Hydroquinone sulfate

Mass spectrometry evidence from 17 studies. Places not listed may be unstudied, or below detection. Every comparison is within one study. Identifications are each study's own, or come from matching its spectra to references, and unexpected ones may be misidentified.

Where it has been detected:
  blood plasma (Homo sapiens) | 8 studies
  urine (Homo sapiens) | 3 studies
  blood serum (Homo sapiens) | 2 studies
  blood plasma (Mus musculus) | 2 studies
  right ventricle (Rattus norvegicus) | 2 studies
  blood serum (Homo sapiens with Plasmodium falciparum) | 1 study
  blood serum (Mus musculus) | 1 study
  blood plasma (Mus musculus with Plasmodium chabaudi) | 1 study
  cecal contents (Mus musculus) | 1 study
  colon mucosa (Mus musculus) | 1 study
  blood plasma (Rattus norvegicus) | 1 study

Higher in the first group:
  4-day vegetarian diet vs habitual omnivorous diet — blood plasma of healthy omnivorous adult women — 2.3x (n=35)
  antibiotic cocktail vs normal drinking water, both exposed to air — serum of adult male C57BL/6J mice — 2.7x (n=7)
  restraint stress (collected immediately) vs naive — caecal contents of adult male colonized germ-free C57BL/6J mice — 4.4x (n=7)
  4-day vegetarian diet vs habitual omnivorous diet — urine of healthy omnivorous adult women — 2.2x (n=35)

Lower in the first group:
  monocrotaline with vehicle vs control — right ventricular free wall of adult male rats — 1.9x (n=10)